Title: Centrin-3 (PF3D7_1027700.2), Plasmodium falciparum

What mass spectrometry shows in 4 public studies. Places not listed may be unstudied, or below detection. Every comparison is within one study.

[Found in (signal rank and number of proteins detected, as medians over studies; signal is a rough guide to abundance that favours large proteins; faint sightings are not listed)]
- gametocytes: #390 of 4300 (1 study)
- cultured cells: #1000 of 3500 (1 study)
- asexual blood stage (Plasmodium falciparum with Homo sapiens): #1600 of 5900 (1 study)

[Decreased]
- Plasmodium falciparum IGP2 gametocytes in cultured human red blood cells; DPL deletion vs wild type, day 12: 1.5× (n=4)

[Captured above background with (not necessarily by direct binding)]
- streptavidin pull-downs from Plasmodium falciparum 3D7-iGP stage III gametocytes grown in human erythrocytes; SPM3-BirA*-GFP pull-down vs parental control pull-down: 2.2× (n=3)